**tyw3 tRNA wybutosine-synthesizing protein 3, Schizosaccharomyces pombe**

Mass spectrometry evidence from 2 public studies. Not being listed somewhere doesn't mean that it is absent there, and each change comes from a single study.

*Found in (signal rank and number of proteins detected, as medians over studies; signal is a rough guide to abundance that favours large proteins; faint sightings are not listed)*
* cultured cells  #2500 of 3600 (1 study)

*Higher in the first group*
* phosphate-free medium for 8 h vs before starvation, in Schizosaccharomyces pombe whole-cell lysates: 1.3×
* phosphate-free medium for 12 h vs before starvation, in Schizosaccharomyces pombe whole-cell lysates: 1.4×
* phosphate-free medium for 24 h vs before starvation, in Schizosaccharomyces pombe whole-cell lysates: 1.3×